ZNF724 – Zinc finger protein 724, Homo sapiens [A8MTY0]

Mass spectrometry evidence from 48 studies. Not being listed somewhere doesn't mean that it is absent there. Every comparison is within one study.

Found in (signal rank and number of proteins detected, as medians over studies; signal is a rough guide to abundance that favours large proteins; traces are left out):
• hESC-derived organoids | #2200 of 7200 (1 study)
• D283 Med cells | #3300 of 9600 (1 study)
• 2-cell embryo | #2800 of 6100 (1 study)
• foreskin fibroblasts | #3400 of 8800 (1 study)
• MAST109 cells | #3400 of 8700 (1 study)
• K029A cells | #3000 of 6300 (1 study)
• SEM cells | #3900 of 8100 (1 study)
• cancer cell lines | #4000 of 7300 (1 study)
• Mast97 cells | #4300 of 8700 (1 study)
• T-REx-293 cells | #4500 of 8900 (1 study)
• induced pluripotent stem cells | #4300 of 8000 (5 studies, 3200 to 5500)
• embryonic stem cells | #4200 of 7200 (3 studies, 3800 to 4900)
• trophectoderm-like cells | #4600 of 8600 (1 study)
• iPSC-derived midbrain progenitor cells | #4100 of 6700 (1 study)
• KCNR cells | #4700 of 8700 (1 study)
• Huh7 cells (Homo sapiens with MERS coronavirus) | #4200 of 6900 (1 study)
• MOLT-4 cells | #4000 of 6100 (1 study)
• SH-SY5Y cells | #4800 of 8700 (1 study)
• HEK293 cells | #4900 of 8700 (3 studies, 4300 to 7400)
• embryoid bodies | #5400 of 9500 (1 study)
• MCF7 cells | #5200 of 8600 (3 studies, 4100 to 5900)
• MCF7 and T47D cells | #4800 of 7400 (1 study)
• Flp-In T-REx 293 cells | #5300 of 8300 (1 study)
• prostate cancer cells | #5800 of 9600 (1 study)
• T-ALL cells | #5100 of 7500 (1 study)
• NCI-H660 cells | #6000 of 9500 (1 study)
• Huh7 cells | #5900 of 8900 (2 studies, 4200 to 7600)
• MIA PaCa-2 cells | #5900 of 8600 (1 study)
• iPSC-derived cardiomyocytes | #7700 of 11000 (1 study)

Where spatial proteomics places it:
• nucleus | Flp-In 293 cells

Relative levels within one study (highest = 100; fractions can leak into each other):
• LCC2 cells 100, HCC1954 cells 91, MCF7 cells 86, HCC70 cells 78, down to SK-BR-3 cells 31
• embryonic stem cells 100, embryoid bodies 76, foreskin fibroblasts 34

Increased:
• human HEK293 wild-type cells; hypoxia (1% O2, 1 week) vs normoxia (21% O2): 1.9× (n=3)
• human Ff-I01 iPSCs differentiated into hepatocyte-like cells in 2D culture; day 7 of differentiation vs day 0 iPSCs: 2.4× (n=3)
• human Ff-I01 iPSCs differentiated into hepatocyte-like cells in 2D culture; day 9 of differentiation vs day 0 iPSCs: 2.2× (n=3)
• human Ff-I01 iPSCs differentiated into hepatocyte-like cells in 2D culture; day 11 of differentiation vs day 0 iPSCs: 1.6× (n=3)
• human K029A melanoma cells; chronic BRAF-inhibitor resistant vs parental, both DMSO-treated: 1.6× (n=3)
• human K029A melanoma cells; pitavastatin plus GGPP vs pitavastatin alone, in BRAF-inhibitor resistant cells: 1.4× (n=3)

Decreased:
• human A431 epidermoid carcinoma cells; gefitinib (48 h) vs untreated, both with control siRNA: 1.5× (n=3)
• 10-week cortical organoids differentiated from human induced pluripotent stem cells vs human induced pluripotent stem cells (UCLiOO017-A-1 line); cortical organoids (IDMA medium) vs undifferentiated iPSCs: quantified only in iPSC (n=3)
• embryoid bodies differentiated from human H9 embryonic stem cells vs human H9 embryonic stem cells; embryoid body differentiation vs undifferentiated stem cells: 1.3× (n=3)
• embryoid bodies differentiated from human HS980 embryonic stem cells vs human HS980 embryonic stem cells; embryoid body differentiation vs undifferentiated stem cells: 1.6× (n=3)
• patient-derived GNS166 glioma stem cells cultured as adherent neural stem cell cultures; 5 µM FRB56 vs untreated: quantified only in Control (n=4)
• induced hepatocytes differentiated from human iPSCs in culture vs human induced pluripotent stem cells; induced hepatocytes vs iPSCs, both control: quantified only in iPSC control (n=5)
• human iPSC-derived cells carrying doxycycline-inducible NGN2, cultured feeder-free; day 7 of neuronal induction vs undifferentiated iPSCs: quantified only in iPSC (n=3)
• human iPSC-derived cells carrying doxycycline-inducible NGN2, cultured feeder-free; day 14 of neuronal induction vs undifferentiated iPSCs: quantified only in iPSC (n=3)
• human induced pluripotent stem cells differentiated into keratinocytes in culture; day 17 of differentiation vs day 0: 3.5× (n=5)
• human KOLF2.1J iPSCs differentiated into neurons in culture; day 14 of neuronal differentiation vs undifferentiated iPSCs: 5.1× (n=5)
• human KOLF2.1J iPSCs differentiated into neurons in culture; day 21 of neuronal differentiation vs undifferentiated iPSCs: 3× (n=5)
• human K029A melanoma cells; pitavastatin (24 h) vs DMSO, in BRAF-inhibitor resistant cells: 1.3× (n=3)
• human LNCaP cells; compound T (48 h) vs DMSO: 2.6× (n=3)
• human PaTu-8988T pancreatic cancer cells; 5 uM brequinar (24 h) vs DMSO: 1.9× (n=3)
• human PC3 cells; compound T (48 h) vs DMSO: quantified only in PC3 DMSO (n=3)

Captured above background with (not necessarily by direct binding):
• chromatin immunoprecipitates from doxycycline-induced human H9-TCF7L1 embryonic stem cells; anti-FLAG (FLAG-TCF7L1) pull-down vs IgG control: 27× (n=3)
• streptavidin pull-downs of biotinylated proteins from human HEK293 Flp-In T-REx cells expressing Myc-UltraID constructs; full-length RNPS1-UltraID vs NLS-UltraID control: quantified only in RNPS1 full-length (n=4)
• anti-FLAG pull-downs from human HEK293T cells; Flag-YTHDC1 pull-down vs empty vector pull-down: quantified only in YTHDC1 WT (n=3)
• streptavidin pull-downs of biotinylated proteins from human RKO cells expressing TurboID-TRIM52 vs streptavidin pull-downs of biotinylated proteins from human RKO cells expressing TurboID-EGFP; TurboID-TRIM52 pull-down vs TurboID-EGFP pull-down, both with epoxomicin: 16× (n=3)

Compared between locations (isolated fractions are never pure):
• Homo sapiens; foreskin fibroblasts vs H9 embryonic stem cells: 2.9× lower (n=3)
• Homo sapiens; hiPS cells vs HEK293 cells, both carrying inducible KRAB-dCas9: 7.6× higher (n=3)

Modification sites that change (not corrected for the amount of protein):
• K149 acetylation (A8MTY0): human HAP1 cells; HDAC3 knockout with catalytically inactive HDAC3 vs wild type: 2× higher (n=3)
• K167 acetylation (A8MTY0): human HAP1 cells; HDAC3 knockout with catalytically inactive HDAC3 vs wild type: 1.7× higher (n=3)
• K532 acetylation (A8MTY0): human HAP1 cells; HDAC3 knockout with catalytically inactive HDAC3 vs wild type: 2× higher (n=3)
• K609 acetylation (A8MTY0): human HAP1 cells; MS-275 (3 µM, 24 h) vs untreated: 1.4× lower (n=3)
• K609 acetylation (A8MTY0): human HAP1 cells; HDAC3 knockout with catalytically inactive HDAC3 vs wild type: 2.5× higher (n=3)